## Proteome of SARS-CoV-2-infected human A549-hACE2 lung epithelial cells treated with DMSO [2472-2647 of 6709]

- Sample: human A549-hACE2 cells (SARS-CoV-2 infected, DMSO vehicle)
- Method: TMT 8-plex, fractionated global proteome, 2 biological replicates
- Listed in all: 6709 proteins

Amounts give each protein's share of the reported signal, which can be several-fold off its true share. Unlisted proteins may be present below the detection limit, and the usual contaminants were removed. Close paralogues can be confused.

{"gene": "APPL1", "protein name": "DCC-interacting protein 13-alpha", "amount (ppm)": 100}
{"gene": "MAPKAPK2", "protein name": "MAP kinase-activated protein kinase 2", "amount (ppm)": 100}
{"gene": "FAM114A1", "protein name": "Protein NOXP20", "amount (ppm)": 100}
{"gene": "BNIP1", "protein name": "Vesicle transport protein SEC20", "amount (ppm)": 100}
{"gene": "SUGP1", "protein name": "SURP and G-patch domain-containing protein 1", "amount (ppm)": 100}
{"gene": "TMTC3", "protein name": "Protein O-mannosyl-transferase TMTC3", "amount (ppm)": 100}
{"gene": "SERPINB8", "protein name": "Serpin B8", "amount (ppm)": 100}
{"gene": "EIF2B4", "protein name": "Translation initiation factor eIF2B subunit delta", "amount (ppm)": 100}
{"gene": "CFAP20", "protein name": "Cilia- and flagella-associated protein 20", "amount (ppm)": 100}
{"gene": "RPS15", "protein name": "Small ribosomal subunit protein uS19", "amount (ppm)": 100}
{"gene": "SNRPB2", "protein name": "U2 small nuclear ribonucleoprotein B''", "amount (ppm)": 100}
{"gene": "MICAL3", "protein name": "[F-actin]-monooxygenase MICAL3", "amount (ppm)": 100}
{"gene": "FKBP2", "protein name": "Peptidyl-prolyl cis-trans isomerase FKBP2", "amount (ppm)": 100}
{"gene": "NMD3", "protein name": "60S ribosomal export protein NMD3", "amount (ppm)": 100}
{"gene": "RBMS2", "protein name": "RNA-binding motif, single-stranded-interacting protein 2", "amount (ppm)": 100}
{"gene": "LYPLA2", "protein name": "Acyl-protein thioesterase 2", "amount (ppm)": 100}
{"gene": "IKBKB", "protein name": "Inhibitor of nuclear factor kappa-B kinase subunit beta", "amount (ppm)": 100}
{"gene": "GOLM1", "protein name": "Golgi membrane protein 1", "amount (ppm)": 100}
{"gene": "MPDZ", "protein name": "Multiple PDZ domain protein", "amount (ppm)": 100}
{"gene": "SH3GLB1", "protein name": "Endophilin-B1", "amount (ppm)": 100}
{"gene": "HSPE1", "protein name": "10 kDa heat shock protein, mitochondrial", "amount (ppm)": 100}
{"gene": "NBAS", "protein name": "NBAS subunit of NRZ tethering complex", "amount (ppm)": 100}
{"gene": "PTPN2", "protein name": "Tyrosine-protein phosphatase non-receptor type 2", "amount (ppm)": 100}
{"gene": "SCRN2", "protein name": "Secernin-2", "amount (ppm)": 100}
{"gene": "NPC1", "protein name": "NPC intracellular cholesterol transporter 1", "amount (ppm)": 100}
{"gene": "RPL22", "protein name": "Large ribosomal subunit protein eL22", "amount (ppm)": 100}
{"gene": "ATP6V0A1", "protein name": "V-type proton ATPase 116 kDa subunit a 1", "amount (ppm)": 100}
{"gene": "ABHD12", "protein name": "Lysophosphatidylserine lipase ABHD12", "amount (ppm)": 100}
{"gene": "CCDC93", "protein name": "Coiled-coil domain-containing protein 93", "amount (ppm)": 100}
{"gene": "PRXL2A", "protein name": "Peroxiredoxin-like 2A", "amount (ppm)": 100}
{"gene": "FASTKD5", "protein name": "FAST kinase domain-containing protein 5, mitochondrial", "amount (ppm)": 100}
{"gene": "CRIM1", "protein name": "Cysteine-rich motor neuron 1 protein", "amount (ppm)": 100}
{"gene": "EPN1", "protein name": "Epsin-1", "amount (ppm)": 100}
{"gene": "TTC19", "protein name": "Tetratricopeptide repeat protein 19, mitochondrial", "amount (ppm)": 100}
{"gene": "NUBP2", "protein name": "Cytosolic Fe-S cluster assembly factor NUBP2", "amount (ppm)": 100}
{"gene": "NDRG3", "protein name": "Protein NDRG3", "amount (ppm)": 100}
{"gene": "CHD3", "protein name": "Chromodomain-helicase-DNA-binding protein 3", "amount (ppm)": 100}
{"gene": "IRS2", "protein name": "Insulin receptor substrate 2", "amount (ppm)": 100}
{"gene": "CTPS2", "protein name": "CTP synthase 2", "amount (ppm)": 100}
{"gene": "RALGAPB", "protein name": "Ral GTPase-activating protein subunit beta", "amount (ppm)": 99}
{"gene": "DLG1", "protein name": "Disks large homolog 1", "amount (ppm)": 99}
{"gene": "GNL3L", "protein name": "Guanine nucleotide-binding protein-like 3-like protein", "amount (ppm)": 99}
{"gene": "PIGT", "protein name": "GPI-anchor transamidase component PIGT", "amount (ppm)": 99}
{"gene": "SMC5", "protein name": "Structural maintenance of chromosomes protein 5", "amount (ppm)": 99}
{"gene": "HMGA1", "protein name": "High mobility group protein HMG-I/HMG-Y", "amount (ppm)": 99}
{"gene": "DPF2", "protein name": "Zinc finger protein ubi-d4", "amount (ppm)": 99}
{"gene": "NBEA", "protein name": "Neurobeachin", "amount (ppm)": 99}
{"gene": "ARHGAP12", "protein name": "Rho GTPase-activating protein 12", "amount (ppm)": 99}
{"gene": "QDPR", "protein name": "Dihydropteridine reductase", "amount (ppm)": 99}
{"gene": "KIF15", "protein name": "Kinesin-like protein KIF15", "amount (ppm)": 99}
{"gene": "MRPS26", "protein name": "Small ribosomal subunit protein mS26", "amount (ppm)": 99}
{"gene": "XIAP", "protein name": "E3 ubiquitin-protein ligase XIAP", "amount (ppm)": 99}
{"gene": "SHC1", "protein name": "SHC-transforming protein 1", "amount (ppm)": 98}
{"gene": "TMED9", "protein name": "Transmembrane emp24 domain-containing protein 9", "amount (ppm)": 98}
{"gene": "BCAS2", "protein name": "Pre-mRNA-splicing factor SPF27", "amount (ppm)": 98}
{"gene": "MRPL38", "protein name": "Large ribosomal subunit protein mL38", "amount (ppm)": 98}
{"gene": "TMT1B", "protein name": "Thiol S-methyltransferase TMT1B", "amount (ppm)": 98}
{"gene": "GCNT3", "protein name": "Beta-1,3-galactosyl-O-glycosyl-glycoprotein beta-1,6-N-acetylglucosaminyltransferase 3", "amount (ppm)": 98}
{"gene": "TIMM13", "protein name": "Mitochondrial import inner membrane translocase subunit Tim13", "amount (ppm)": 98}
{"gene": "SLC12A7", "protein name": "Solute carrier family 12 member 7", "amount (ppm)": 98}
{"gene": "XRN1", "protein name": "5'-3' exoribonuclease 1", "amount (ppm)": 98}
{"gene": "RFC3", "protein name": "Replication factor C subunit 3", "amount (ppm)": 98}
{"gene": "ANP32B", "protein name": "Acidic leucine-rich nuclear phosphoprotein 32 family member B", "amount (ppm)": 97}
{"gene": "IBTK", "protein name": "Inhibitor of Bruton tyrosine kinase", "amount (ppm)": 97}
{"gene": "FLYWCH2", "protein name": "FLYWCH family member 2", "amount (ppm)": 97}
{"gene": "PDCD10", "protein name": "Programmed cell death protein 10", "amount (ppm)": 97}
{"gene": "STAM", "protein name": "Signal transducing adapter molecule 1", "amount (ppm)": 97}
{"gene": "RNASEH2A", "protein name": "Ribonuclease H2 subunit A", "amount (ppm)": 97}
{"gene": "MAD2L1", "protein name": "Mitotic spindle assembly checkpoint protein MAD2A", "amount (ppm)": 97}
{"gene": "MLKL", "protein name": "Mixed lineage kinase domain-like protein", "amount (ppm)": 97}
{"gene": "DNAJC11", "protein name": "DnaJ homolog subfamily C member 11", "amount (ppm)": 97}
{"gene": "WASF2", "protein name": "Actin-binding protein WASF2", "amount (ppm)": 97}
{"gene": "CD46", "protein name": "Membrane cofactor protein", "amount (ppm)": 97}
{"gene": "ZC3HC1", "protein name": "Zinc finger C3HC-type protein 1", "amount (ppm)": 97}
{"gene": "OSBPL9", "protein name": "Oxysterol-binding protein-related protein 9", "amount (ppm)": 97}
{"gene": "TCP11L1", "protein name": "T-complex protein 11-like protein 1", "amount (ppm)": 97}
{"gene": "MYCBP", "protein name": "c-Myc-binding protein", "amount (ppm)": 96}
{"gene": "HERC2", "protein name": "E3 ubiquitin-protein ligase HERC2", "amount (ppm)": 96}
{"gene": "OCIAD2", "protein name": "OCIA domain-containing protein 2", "amount (ppm)": 96}
{"gene": "EPHB2", "protein name": "Ephrin type-B receptor 2", "amount (ppm)": 96}
{"gene": "FTH1", "protein name": "Ferritin heavy chain", "amount (ppm)": 96}
{"gene": "VPS53", "protein name": "Vacuolar protein sorting-associated protein 53 homolog", "amount (ppm)": 96}
{"gene": "VPS28", "protein name": "Vacuolar protein sorting-associated protein 28 homolog", "amount (ppm)": 96}
{"gene": "NDUFB9", "protein name": "NADH dehydrogenase [ubiquinone] 1 beta subcomplex subunit 9", "amount (ppm)": 96}
{"gene": "INTS3", "protein name": "Integrator complex subunit 3", "amount (ppm)": 96}
{"gene": "MTCH1", "protein name": "Mitochondrial carrier homolog 1", "amount (ppm)": 96}
{"gene": "CDK12", "protein name": "Cyclin-dependent kinase 12", "amount (ppm)": 96}
{"gene": "PHKB", "protein name": "Phosphorylase b kinase regulatory subunit beta", "amount (ppm)": 96}
{"gene": "SLC33A1", "protein name": "Acetyl-coenzyme A transporter 1", "amount (ppm)": 96}
{"gene": "NTS", "protein name": "Neurotensin/neuromedin N", "amount (ppm)": 96}
{"gene": "NENF", "protein name": "Neudesin", "amount (ppm)": 96}
{"gene": "TUBG1/TUBG2", "protein name": "Tubulin gamma-1 chain", "amount (ppm)": 96}
{"gene": "WDR55", "protein name": "WD repeat-containing protein 55", "amount (ppm)": 96}
{"gene": "ATG3", "protein name": "Ubiquitin-like-conjugating enzyme ATG3", "amount (ppm)": 96}
{"gene": "ACTR1B", "protein name": "Beta-centractin", "amount (ppm)": 96}
{"gene": "TJP3", "protein name": "Tight junction protein ZO-3", "amount (ppm)": 96}
{"gene": "GNAI3", "protein name": "Guanine nucleotide-binding protein G(i) subunit alpha-3", "amount (ppm)": 95}
{"gene": "NDUFAF2", "protein name": "NADH dehydrogenase [ubiquinone] 1 alpha subcomplex assembly factor 2", "amount (ppm)": 95}
{"gene": "GIPC1", "protein name": "PDZ domain-containing protein GIPC1", "amount (ppm)": 95}
{"gene": "PABPN1", "protein name": "Polyadenylate-binding protein 2", "amount (ppm)": 95}
{"gene": "DCAF1", "protein name": "DDB1- and CUL4-associated factor 1", "amount (ppm)": 95}
{"gene": "TIPRL", "protein name": "TIP41-like protein", "amount (ppm)": 95}
{"gene": "RBM8A", "protein name": "RNA-binding protein 8A", "amount (ppm)": 95}
{"gene": "FBXO22", "protein name": "F-box only protein 22", "amount (ppm)": 95}
{"gene": "CDKN2AIP", "protein name": "CDKN2A-interacting protein", "amount (ppm)": 95}
{"gene": "AFAP1", "protein name": "Actin filament-associated protein 1", "amount (ppm)": 95}
{"gene": "TMSB10", "protein name": "Thymosin beta-10", "amount (ppm)": 95}
{"gene": "VLDLR", "protein name": "Very low-density lipoprotein receptor", "amount (ppm)": 95}
{"gene": "H1-2", "protein name": "Histone H1.2", "amount (ppm)": 95}
{"gene": "BRD8", "protein name": "Bromodomain-containing protein 8", "amount (ppm)": 95}
{"gene": "SEPHS1", "protein name": "Selenide, water dikinase 1", "amount (ppm)": 95}
{"gene": "SMARCD1", "protein name": "SWI/SNF-related matrix-associated actin-dependent regulator of chromatin subfamily D member 1", "amount (ppm)": 95}
{"gene": "ACY1", "protein name": "Aminoacylase-1", "amount (ppm)": 95}
{"gene": "GFUS", "protein name": "GDP-L-fucose synthase", "amount (ppm)": 95}
{"gene": "HEBP1", "protein name": "Heme-binding protein 1", "amount (ppm)": 95}
{"gene": "DOCK1", "protein name": "Dedicator of cytokinesis protein 1", "amount (ppm)": 95}
{"gene": "AAK1", "protein name": "AP2-associated protein kinase 1", "amount (ppm)": 95}
{"gene": "GAR1", "protein name": "H/ACA ribonucleoprotein complex subunit 1", "amount (ppm)": 95}
{"gene": "TYMS", "protein name": "Thymidylate synthase", "amount (ppm)": 95}
{"gene": "CLIP2", "protein name": "CAP-Gly domain-containing linker protein 2", "amount (ppm)": 95}
{"gene": "DIMT1", "protein name": "Dimethyladenosine transferase", "amount (ppm)": 95}
{"gene": "PCCB", "protein name": "Propionyl-CoA carboxylase beta chain, mitochondrial", "amount (ppm)": 94}
{"gene": "PIGS", "protein name": "GPI-anchor transamidase component PIGS", "amount (ppm)": 94}
{"gene": "FANCD2", "protein name": "Fanconi anemia group D2 protein", "amount (ppm)": 94}
{"gene": "GABARAPL2", "protein name": "Gamma-aminobutyric acid receptor-associated protein-like 2", "amount (ppm)": 94}
{"gene": "CEP55", "protein name": "Centrosomal protein of 55 kDa", "amount (ppm)": 94}
{"gene": "TPX2", "protein name": "Targeting protein for Xklp2", "amount (ppm)": 94}
{"gene": "SEC11A", "protein name": "Signal peptidase complex catalytic subunit SEC11A", "amount (ppm)": 94}
{"gene": "MTHFS", "protein name": "5-formyltetrahydrofolate cyclo-ligase", "amount (ppm)": 94}
{"gene": "NELFE", "protein name": "Negative elongation factor E", "amount (ppm)": 94}
{"gene": "VPS33B", "protein name": "Vacuolar protein sorting-associated protein 33B", "amount (ppm)": 94}
{"gene": "RNASEH2B", "protein name": "Ribonuclease H2 subunit B", "amount (ppm)": 94}
{"gene": "UBLCP1", "protein name": "Ubiquitin-like domain-containing CTD phosphatase 1", "amount (ppm)": 94}
{"gene": "ATE1", "protein name": "Arginyl-tRNA--protein transferase 1", "amount (ppm)": 94}
{"gene": "CDC42BPA", "protein name": "Serine/threonine-protein kinase MRCK alpha", "amount (ppm)": 94}
{"gene": "EXOSC6", "protein name": "Exosome complex component MTR3", "amount (ppm)": 94}
{"gene": "PIK3R4", "protein name": "Phosphoinositide 3-kinase regulatory subunit 4", "amount (ppm)": 94}
{"gene": "RBBP6", "protein name": "E3 ubiquitin-protein ligase RBBP6", "amount (ppm)": 94}
{"gene": "TRIM47", "protein name": "E3 ubiquitin-protein ligase TRIM47", "amount (ppm)": 94}
{"gene": "HDAC6", "protein name": "Protein deacetylase HDAC6", "amount (ppm)": 94}
{"gene": "CHMP2A", "protein name": "Charged multivesicular body protein 2a", "amount (ppm)": 93}
{"gene": "GLYR1", "protein name": "Cytokine-like nuclear factor N-PAC", "amount (ppm)": 93}
{"gene": "WDR3", "protein name": "WD repeat-containing protein 3", "amount (ppm)": 93}
{"gene": "SNX9", "protein name": "Sorting nexin-9", "amount (ppm)": 93}
{"gene": "SAMD4B", "protein name": "Protein Smaug homolog 2", "amount (ppm)": 93}
{"gene": "DHRS4", "protein name": "Dehydrogenase/reductase SDR family member 4", "amount (ppm)": 93}
{"gene": "PCBD1", "protein name": "Pterin-4-alpha-carbinolamine dehydratase", "amount (ppm)": 93}
{"gene": "NSMCE3", "protein name": "Non-structural maintenance of chromosomes element 3 homolog", "amount (ppm)": 93}
{"gene": "NDUFS5", "protein name": "NADH dehydrogenase [ubiquinone] iron-sulfur protein 5", "amount (ppm)": 93}
{"gene": "POLR2E", "protein name": "DNA-directed RNA polymerases I, II, and III subunit RPABC1", "amount (ppm)": 93}
{"gene": "KPNA3", "protein name": "Importin subunit alpha-4", "amount (ppm)": 93}
{"gene": "NCOA5", "protein name": "Nuclear receptor coactivator 5", "amount (ppm)": 93}
{"gene": "SYPL1", "protein name": "Synaptophysin-like protein 1", "amount (ppm)": 93}
{"gene": "AKT1", "protein name": "RAC-alpha serine/threonine-protein kinase", "amount (ppm)": 93}
{"gene": "RBCK1", "protein name": "RanBP-type and C3HC4-type zinc finger-containing protein 1", "amount (ppm)": 93}
{"gene": "PPP4R1", "protein name": "Serine/threonine-protein phosphatase 4 regulatory subunit 1", "amount (ppm)": 93}
{"gene": "RAB8A", "protein name": "Ras-related protein Rab-8A", "amount (ppm)": 93}
{"gene": "NCOA4", "protein name": "Nuclear receptor coactivator 4", "amount (ppm)": 93}
{"gene": "QKI", "protein name": "KH domain-containing RNA-binding protein QKI", "amount (ppm)": 93}
{"gene": "ANTXR1", "protein name": "Anthrax toxin receptor 1", "amount (ppm)": 93}
{"gene": "TMX2", "protein name": "Thioredoxin-related transmembrane protein 2", "amount (ppm)": 93}
{"gene": "TBC1D23", "protein name": "TBC1 domain family member 23", "amount (ppm)": 93}
{"gene": "PTGS2", "protein name": "Prostaglandin G/H synthase 2", "amount (ppm)": 93}
{"gene": "PIP4K2C", "protein name": "Phosphatidylinositol 5-phosphate 4-kinase type-2 gamma", "amount (ppm)": 93}
{"gene": "CLGN", "protein name": "Calmegin", "amount (ppm)": 93}
{"gene": "ANAPC7", "protein name": "Anaphase-promoting complex subunit 7", "amount (ppm)": 93}
{"gene": "UTP15", "protein name": "U3 small nucleolar RNA-associated protein 15 homolog", "amount (ppm)": 93}
{"gene": "NCBP3", "protein name": "Nuclear cap-binding protein subunit 3", "amount (ppm)": 93}
{"gene": "MRPS30", "protein name": "Large ribosomal subunit protein mL65", "amount (ppm)": 93}
{"gene": "AKAP8L", "protein name": "A-kinase anchor protein 8-like", "amount (ppm)": 93}
{"gene": "DDX28", "protein name": "Probable ATP-dependent RNA helicase DDX28", "amount (ppm)": 93}
{"gene": "TRMT6", "protein name": "tRNA (adenine(58)-N(1))-methyltransferase non-catalytic subunit TRM6", "amount (ppm)": 92}
{"gene": "POLR3A", "protein name": "DNA-directed RNA polymerase III subunit RPC1", "amount (ppm)": 92}
{"gene": "CYP51A1", "protein name": "Lanosterol 14-alpha demethylase", "amount (ppm)": 92}
{"gene": "RBM22", "protein name": "Pre-mRNA-splicing factor RBM22", "amount (ppm)": 92}
{"gene": "CNOT9", "protein name": "CCR4-NOT transcription complex subunit 9", "amount (ppm)": 92}